**I79_002401 THO complex subunit 4 in Cricetulus griseus [G3GXB1]**

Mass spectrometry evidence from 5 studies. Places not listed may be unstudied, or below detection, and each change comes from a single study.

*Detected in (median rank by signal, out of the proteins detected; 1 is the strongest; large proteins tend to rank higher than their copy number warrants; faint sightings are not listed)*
- CHO-K1 cells — #430 of 3700 (4 studies, 220 to 580)
- CHO-K1GS cells — #570 of 4700 (1 study)

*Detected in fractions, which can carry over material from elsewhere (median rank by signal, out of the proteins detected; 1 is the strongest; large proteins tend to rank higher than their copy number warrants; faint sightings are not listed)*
- CHO cells, subcellular fractions pooled — #600 of 4600 (1 study)

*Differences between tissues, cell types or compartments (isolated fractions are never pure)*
- small extracellular vesicles vs soluble host cell protein, late death phase [Cricetulus griseus CHO-K1 cells]: quantified only in HCP late death (n=2)